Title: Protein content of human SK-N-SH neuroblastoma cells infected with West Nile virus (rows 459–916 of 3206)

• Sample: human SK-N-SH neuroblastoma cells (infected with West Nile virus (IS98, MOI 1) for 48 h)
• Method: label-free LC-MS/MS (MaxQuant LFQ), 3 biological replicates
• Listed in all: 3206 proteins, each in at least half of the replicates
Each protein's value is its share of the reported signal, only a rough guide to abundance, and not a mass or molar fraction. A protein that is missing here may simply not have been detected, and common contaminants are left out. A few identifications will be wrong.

gene,protein_id,share (%),found_in
COPB2,P35606,0.039,3/3
ALDH2,P05091,0.039,3/3
OAT,P04181,0.039,3/3
FUBP3,Q96I24,0.039,3/3
ERP29,P30040,0.039,3/3
CAVIN1,Q6NZI2,0.039,3/3
PABPC4,Q13310,0.039,3/3
PSMC6,P62333,0.039,3/3
KIF5B,P33176,0.038,3/3
TALDO1,P37837,0.038,3/3
HMGA1,P17096,0.038,3/3
OGDH,Q02218,0.038,3/3
NUP93,Q8N1F7,0.038,3/3
PSMC5,P62195,0.038,3/3
PGD,P52209,0.038,3/3
CBX3,Q13185,0.038,3/3
PTMS,P20962,0.038,3/3
DDOST,P39656,0.038,3/3
COL1A1,P02452,0.038,3/3
CAPN2,P17655,0.038,3/3
GTF2I,P78347,0.038,3/3
PPM1G,O15355,0.038,3/3
CNN3,Q15417,0.037,3/3
SLC25A3,Q00325,0.037,3/3
RPN2,P04844,0.037,3/3
DNAJA1,P31689,0.037,3/3
ELAVL4,P26378,0.037,3/3
RPL35,P42766,0.037,3/3
NOMO1,Q15155,0.037,3/3
ACTR2,P61160,0.037,3/3
DLST,P36957,0.037,3/3
ACTR1A,P61163,0.037,3/3
TRAP1,Q12931,0.036,3/3
RPS27,P42677,0.036,3/3
MCM4,P33991,0.036,3/3
DDX17,Q92841,0.036,3/3
KARS1,Q15046,0.036,3/3
PSMA6,P60900,0.036,3/3
WARS1,P23381,0.036,3/3
CAD,P27708,0.036,3/3
RAC1/RAC3,P63000,0.036,3/3
EIF2S3/EIF2S3B,P41091,0.035,3/3
ALDH9A1,P49189,0.035,3/3
UBE2V1,Q13404,0.035,3/3
NSF,P46459,0.035,3/3
CAV1,Q03135,0.035,3/3
SF3A3,Q12874,0.035,3/3
RTCB,Q9Y3I0,0.035,3/3
CRIP2,P52943,0.035,3/3
TUBB6,Q9BUF5,0.035,3/3
NACA,Q13765,0.035,3/3
SRSF6,Q13247,0.035,3/3
MCM3,P25205,0.035,3/3
AARS1,P49588,0.034,3/3
PUF60,Q9UHX1,0.034,3/3
COPB1,P53618,0.034,3/3
RPL36A,P83881,0.034,3/3
QARS1,P47897,0.034,3/3
LAP3,P28838,0.034,3/3
PSMA5,P28066,0.034,3/3
CEP170,Q5SW79,0.034,3/3
AK2,P54819,0.034,3/3
LAMB1,P07942,0.033,3/3
RPS15,P62841,0.033,3/3
HNRNPUL1,Q9BUJ2,0.033,3/3
TARDBP,Q13148,0.033,3/3
RPS15A,P62244,0.033,3/3
SEC31A,O94979,0.033,3/3
RNPEP,Q9H4A4,0.033,3/3
SRRM2,Q9UQ35,0.033,3/3
SNRNP70,P08621,0.033,3/3
SRP14,P37108,0.033,3/3
SAFB,Q15424,0.033,3/3
DSTN,P60981,0.033,3/3
UGP2,Q16851,0.033,3/3
PSMD3,O43242,0.032,3/3
PSMD6,Q15008,0.032,3/3
PODXL,O00592,0.032,3/3
CAPNS1,P04632,0.032,3/3
RAB11B/RAB11A,Q15907,0.032,3/3
TOMM70,O94826,0.032,3/3
HSP90AB2P,Q58FF8,0.032,3/3
ECH1,Q13011,0.032,3/3
AIFM1,O95831,0.031,3/3
MYO1B,O43795,0.031,3/3
ETFA,P13804,0.031,3/3
YARS1,P54577,0.031,3/3
CPNE3,O75131,0.031,3/3
TMED10,P49755,0.031,3/3
THY1,P04216,0.031,3/3
CAPRIN1,Q14444,0.031,3/3
MRPL45,Q9BRJ2,0.031,3/3
PSME2,Q9UL46,0.031,3/3
SRRT,Q9BXP5,0.031,3/3
PDHB,P11177,0.031,3/3
SRP9,P49458,0.031,3/3
ESYT1,Q9BSJ8,0.03,3/3
SF3B1,O75533,0.03,3/3
ITGA2,P17301,0.03,3/3
PDHA1,P08559,0.03,3/3
G3BP2,Q9UN86,0.03,3/3
DCTN2,Q13561,0.03,3/3
SNRPA,P09012,0.03,3/3
SMARCC2,Q8TAQ2,0.03,3/3
HINT1,P49773,0.03,3/3
PSMD13,Q9UNM6,0.03,3/3
DEK,P35659,0.03,3/3
SLC25A5,P05141,0.03,3/3
PSMA3,P25788,0.03,3/3
EZR,P15311,0.029,3/3
FDXR,P22570,0.029,3/3
FKBP10,Q96AY3,0.029,3/3
FKBP9,O95302,0.029,3/3
ACO2,Q99798,0.029,3/3
DCTN1,Q14203,0.029,3/3
U2AF1/U2AF1L4,Q01081,0.029,3/3
RAD23B,P54727,0.029,3/3
PSMB1,P20618,0.029,3/3
CD59,P13987,0.029,3/3
LARS1,Q9P2J5,0.029,3/3
IDH1,O75874,0.029,3/3
EIF3C/EIF3CL,Q99613,0.029,3/3
MTPN,P58546,0.029,3/3
PSMC3,P17980,0.029,3/3
NARS1,O43776,0.029,3/3
NEFM,P07197,0.029,3/3
FKBP1A,P62942,0.029,3/3
PFAS,O15067,0.029,3/3
EIF4B,P23588,0.029,3/3
SLC25A13,Q9UJS0,0.028,3/3
FXR1,P51114,0.028,3/3
ALYREF,Q86V81,0.028,3/3
MARCKSL1,P49006,0.028,3/3
TNPO1,Q92973,0.028,3/3
XPO1,O14980,0.028,3/3
SEC13,P55735,0.028,3/3
APMAP,Q9HDC9,0.028,3/3
DYNLL1,P63167,0.028,3/3
MAPRE1,Q15691,0.028,3/3
CSDE1,O75534,0.028,3/3
MCM2,P49736,0.028,3/3
GSPT1,P15170,0.028,3/3
EIF3I,Q13347,0.028,3/3
RPA1,P27694,0.028,3/3
APEX1,P27695,0.028,3/3
ENO2,P09104,0.027,3/3
GCN1,Q92616,0.027,3/3
ATP2B4,P23634,0.027,3/3
NCAM1,P13591,0.027,3/3
TXN,P10599,0.027,3/3
MOXD1,Q6UVY6,0.027,3/3
MANF,P55145,0.027,3/3
GDI1,P31150,0.027,3/3
CHCHD3,Q9NX63,0.027,3/3
PSMD4,P55036,0.027,3/3
NIPSNAP1,Q9BPW8,0.027,3/3
EIF6,P56537,0.027,3/3
GMPS,P49915,0.027,3/3
RAB14,P61106,0.027,3/3
FEN1,P39748,0.027,3/3
SCP2,P22307,0.027,3/3
SNRPD1,P62314,0.027,3/3
EIF3L,Q9Y262,0.027,3/3
EIF3G,O75821,0.027,3/3
STAT1,P42224,0.027,3/3
ACOT7,O00154,0.027,3/3
PYCR2,Q96C36,0.027,3/3
PSMC1,P62191,0.027,3/3
MCU,Q8NE86,0.027,3/3
CYB5R3,P00387,0.027,3/3
SRP72,O76094,0.026,3/3
PAFAH1B1,P43034,0.026,3/3
AIMP1,Q12904,0.026,3/3
ADAR,P55265,0.026,3/3
ETFB,P38117,0.026,3/3
DAZAP1,Q96EP5,0.026,3/3
PAFAH1B3,Q15102,0.026,3/3
NNT,Q13423,0.026,3/3
TOP1,P11387,0.026,3/3
TMEM43,Q9BTV4,0.026,3/3
RECQL,P46063,0.026,3/3
CSTB,P04080,0.026,3/3
ESD,P10768,0.026,3/3
MAT2A,P31153,0.026,3/3
MVP,Q14764,0.025,3/3
NSUN2,Q08J23,0.025,3/3
BASP1,P80723,0.025,3/3
VARS1,P26640,0.025,3/3
UGDH,O60701,0.025,3/3
PLOD1,Q02809,0.025,3/3
SSR4,P51571,0.025,3/3
PLS3,P13797,0.025,3/3
FHL1,Q13642,0.025,3/3
PFKP,Q01813,0.025,3/3
ANP32B,Q92688,0.025,3/3
LMAN1,P49257,0.025,3/3
CRYZ,Q08257,0.025,3/3
BTF3,P20290,0.025,3/3
EIF2S2,P20042,0.025,3/3
MRC2,Q9UBG0,0.025,3/3
PPP1R12A,O14974,0.025,3/3
PSMA4,P25789,0.025,3/3
GATD3,P0DPI2,0.025,3/3
DKC1,O60832,0.025,3/3
SCRN1,Q12765,0.025,3/3
RTRAF,Q9Y224,0.025,3/3
PSMA2,P25787,0.025,3/3
PAK2,Q13177,0.025,3/3
RCN1,Q15293,0.025,3/3
CTPS1,P17812,0.025,3/3
CBR1,P16152,0.025,3/3
ARF1/ARF3,P84077,0.025,3/3
ERP44,Q9BS26,0.025,3/3
ATP6V1A,P38606,0.025,3/3
CTNNB1,P35222,0.025,3/3
HP1BP3,Q5SSJ5,0.024,3/3
RBP1,P09455,0.024,3/3
ARPC3,O15145,0.024,3/3
HCFC1,P51610,0.024,3/3
BCAP31,P51572,0.024,3/3
SH3BGRL3,Q9H299,0.024,3/3
NUDT21,O43809,0.024,3/3
PSMD7,P51665,0.024,3/3
USP14,P54578,0.024,3/3
SNRPA1,P09661,0.024,3/3
PNN,Q9H307,0.024,3/3
ATP5PF,P18859,0.024,3/3
PEA15,Q15121,0.024,3/3
RANGAP1,P46060,0.024,3/3
SRSF9,Q13242,0.024,3/3
SCAMP3,O14828,0.024,3/3
TARS1,P26639,0.024,3/3
GLO1,Q04760,0.024,3/3
NDUFS1,P28331,0.023,3/3
TGFBI,Q15582,0.023,3/3
DDAH1,O94760,0.023,3/3
DDX46,Q7L014,0.023,3/3
GAP43,P17677,0.023,3/3
DDX6,P26196,0.023,3/3
ATP5PD,O75947,0.023,3/3
CSRP2,Q16527,0.023,3/3
GRPEL1,Q9HAV7,0.023,3/3
UPF1,Q92900,0.023,3/3
NAPA,P54920,0.023,3/3
COX5B,P10606,0.023,3/3
ARHGAP1,Q07960,0.023,3/3
RPS29,P62273,0.023,3/3
CRABP2,P29373,0.023,3/3
EIF3F,O00303,0.023,3/3
STMN2,Q93045,0.023,3/3
MARS1,P56192,0.023,3/3
SLIRP,Q9GZT3,0.023,3/3
NOP58,Q9Y2X3,0.023,3/3
DPYSL5,Q9BPU6,0.023,3/3
ERLIN2,O94905,0.023,3/3
TMPO,P42166,0.023,3/3
RAB6A/RAB6B,P20340,0.023,3/3
SAE1,Q9UBE0,0.023,3/3
ATL3,Q6DD88,0.023,3/3
ARCN1,P48444,0.023,3/3
COX5A,P20674,0.023,3/3
ACAT2,Q9BWD1,0.023,3/3
SNRNP40,Q96DI7,0.023,3/3
PYCR1,P32322,0.023,3/3
NUCKS1,Q9H1E3,0.023,3/3
PPIF,P30405,0.023,3/3
PSMB5,P28074,0.023,3/3
LRRC47,Q8N1G4,0.022,3/3
HARS1,P12081,0.022,3/3
UBA2,Q9UBT2,0.022,3/3
MYBBP1A,Q9BQG0,0.022,3/3
HADH,Q16836,0.022,3/3
CBX1,P83916,0.022,3/3
H1-0,P07305,0.022,3/3
ARPC4,P59998,0.022,3/3
SEC22B,O75396,0.022,3/3
PDAP1,Q13442,0.022,3/3
TBCA,O75347,0.022,3/3
BOLA2,Q9H3K6,0.022,3/3
DLAT,P10515,0.022,3/3
RPS24,P62847,0.022,3/3
RRBP1,Q9P2E9,0.022,3/3
HDAC2,Q92769,0.022,3/3
CNN2,Q99439,0.022,3/3
VPS35,Q96QK1,0.022,3/3
CTNNA1,P35221,0.022,3/3
CD109,Q6YHK3,0.021,3/3
IPO7,O95373,0.021,3/3
RCN2,Q14257,0.021,3/3
GSN,P06396,0.021,3/3
RBM8A,Q9Y5S9,0.021,3/3
H1-10,Q92522,0.021,3/3
NOP56,O00567,0.021,3/3
CORO1B,Q9BR76,0.021,3/3
PSMB2,P49721,0.021,3/3
ETF1,P62495,0.021,3/3
CDC42,P60953,0.021,3/3
ELOC,Q15369,0.021,3/3
SLC3A2,P08195,0.021,3/3
H2AC21,Q8IUE6,0.021,3/3
LTA4H,P09960,0.021,3/3
NDUFAB1,O14561,0.021,3/3
HEXB,P07686,0.021,3/3
SAR1A,Q9NR31,0.021,3/3
P3H1,Q32P28,0.02,3/3
CIRBP,Q14011,0.02,3/3
PDLIM7,Q9NR12,0.02,3/3
ATAD3A/ATAD3B,Q9NVI7,0.02,3/3
BSG,P35613,0.02,3/3
DDT/DDTL,P30046,0.02,3/3
MCM5,P33992,0.02,3/3
COPS4,Q9BT78,0.02,3/3
SUB1,P53999,0.02,3/3
CTNND1,O60716,0.02,3/3
FLOT1,O75955,0.02,3/3
ANP32E,Q9BTT0,0.02,3/3
PGRMC1,O00264,0.02,3/3
UAP1,Q16222,0.02,3/3
RBM3,P98179,0.02,3/3
NUP155,O75694,0.02,3/3
SRSF10,O75494,0.02,3/3
RAB5C,P51148,0.02,3/3
PRKCA,P17252,0.02,3/3
DYNC1I2,Q13409,0.02,3/3
GET3,O43681,0.02,3/3
CHD4,Q14839,0.02,3/3
CLPX,O76031,0.02,3/3
TFRC,P02786,0.019,3/3
PSMB3,P49720,0.019,3/3
SORD,Q00796,0.019,3/3
CSNK2A1/CSNK2A3,P68400,0.019,3/3
OTUB1,Q96FW1,0.019,3/3
ST13/ST13P4/ST13P5,P50502,0.019,3/3
RPL38,P63173,0.019,3/3
SETDB1,Q15047,0.019,2/3
COTL1,Q14019,0.019,3/3
DBH,P09172,0.019,3/3
CKMT1A,P12532,0.019,3/3
EIF3D,O15371,0.019,3/3
VAT1,Q99536,0.019,3/3
COPE,O14579,0.019,3/3
MACROH2A2,Q9P0M6,0.019,3/3
LETM1,O95202,0.019,3/3
ZC3HAV1,Q7Z2W4,0.019,3/3
ADSS2,P30520,0.019,3/3
DDX19A,Q9NUU7,0.019,3/3
AP2A1,O95782,0.019,3/3
SMC4,Q9NTJ3,0.019,3/3
COMT,P21964,0.019,3/3
PITRM1,Q5JRX3,0.019,3/3
ERO1A,Q96HE7,0.019,3/3
ATP6V1B2,P21281,0.019,3/3
VPS29,Q9UBQ0,0.019,3/3
BUB3,O43684,0.019,3/3
LMAN2,Q12907,0.019,3/3
TP53BP1,Q12888,0.019,3/3
PPP2CB,P62714,0.019,3/3
DNAJA2,O60884,0.018,3/3
ALDH7A1,P49419,0.018,3/3
PAPSS2,O95340,0.018,3/3
ELOB,Q15370,0.018,3/3
PAFAH1B2,P68402,0.018,3/3
GSTK1,Q9Y2Q3,0.018,3/3
PSMD12,O00232,0.018,3/3
UBE2L3,P68036,0.018,3/3
PFN2,P35080,0.018,3/3
PGLS,O95336,0.018,3/3
PGAP1,Q75T13,0.018,3/3
SFXN1,Q9H9B4,0.018,3/3
RAB2A,P61019,0.018,3/3
SERPINB6,P35237,0.018,3/3
IPO9,Q96P70,0.018,3/3
DBI,P07108,0.018,3/3
FABP5,Q01469,0.018,3/3
PPME1,Q9Y570,0.018,3/3
NAMPT,P43490,0.018,3/3
ABCE1,P61221,0.018,3/3
MYDGF,Q969H8,0.018,3/3
KPNA4,O00629,0.018,3/3
PMPCA,Q10713,0.018,3/3
CTR9,Q6PD62,0.018,3/3
SMU1,Q2TAY7,0.018,3/3
CDK1,P06493,0.018,3/3
NDUFS3,O75489,0.018,3/3
GNAS,P63092,0.018,3/3
PEPD,P12955,0.018,3/3
TXNL1,O43396,0.018,3/3
RAP1B/RAP1BL,P61224,0.018,3/3
KPNA2,P52292,0.018,3/3
SART3,Q15020,0.018,3/3
SEC23B,Q15437,0.018,3/3
PDCD6,O75340,0.017,3/3
COPS2,P61201,0.017,3/3
COX6B1,P14854,0.017,3/3
ATP5IF1,Q9UII2,0.017,3/3
ME2,P23368,0.017,3/3
AHNAK2,Q8IVF2,0.017,3/3
SCCPDH,Q8NBX0,0.017,3/3
TOMM40,O96008,0.017,3/3
DNM1L,O00429,0.017,3/3
USO1,O60763,0.017,3/3
DNAJB11,Q9UBS4,0.017,3/3
DTYMK,P23919,0.017,3/3
ACADM,P11310,0.017,3/3
PSAT1,Q9Y617,0.017,3/3
PITPNB,P48739,0.017,3/3
CBX5,P45973,0.017,3/3
SRM,P19623,0.017,3/3
PFDN2,Q9UHV9,0.017,3/3
TXNDC12,O95881,0.017,3/3
DDX18,Q9NVP1,0.017,3/3
H1-3,P16402,0.017,3/3
NEFL,P07196,0.017,3/3
KIF21A,Q7Z4S6,0.017,3/3
FAU,P62861,0.017,3/3
EML4,Q9HC35,0.017,3/3
UBTF,P17480,0.017,3/3
RCC1,P18754,0.017,3/3
DARS2,Q6PI48,0.017,3/3
LUC7L3,O95232,0.017,3/3
PC,P11498,0.017,3/3
SMARCA5,O60264,0.017,3/3
OLA1,Q9NTK5,0.017,3/3
PMPCB,O75439,0.017,3/3
KLC1,Q07866,0.017,3/3
TBCB,Q99426,0.017,3/3
NUTF2,P61970,0.017,3/3
ANXA7,P20073,0.017,3/3
SMC3,Q9UQE7,0.017,3/3
AKAP12,Q02952,0.017,3/3
RO60,P10155,0.017,3/3
EIF2A,Q9BY44,0.017,3/3
FARSB,Q9NSD9,0.017,3/3
MTCH2,Q9Y6C9,0.017,3/3
PALLD,Q8WX93,0.016,3/3
HNRNPH2,P55795,0.016,3/3
ITGAV,P06756,0.016,3/3
EIF3E,P60228,0.016,3/3
PGAM5,Q96HS1,0.016,3/3
SUGT1,Q9Y2Z0,0.016,3/3
NIBAN2,Q96TA1,0.016,3/3
PNPT1,Q8TCS8,0.016,3/3
ASPH,Q12797,0.016,3/3
SARNP,P82979,0.016,3/3
CSNK2B,P67870,0.016,3/3
PPA2,Q9H2U2,0.016,3/3
DDAH2,O95865,0.016,3/3
GLOD4,Q9HC38,0.016,3/3
PGM1,P36871,0.016,3/3
TPP2,P29144,0.016,3/3
CNP,P09543,0.016,3/3
RBM39,Q14498,0.016,3/3
COPG1,Q9Y678,0.016,3/3
PURB,Q96QR8,0.016,3/3
SKP1,P63208,0.015,3/3
CAPZA2,P47755,0.015,3/3
JPT1,Q9UK76,0.015,3/3
SF3A2,Q15428,0.015,3/3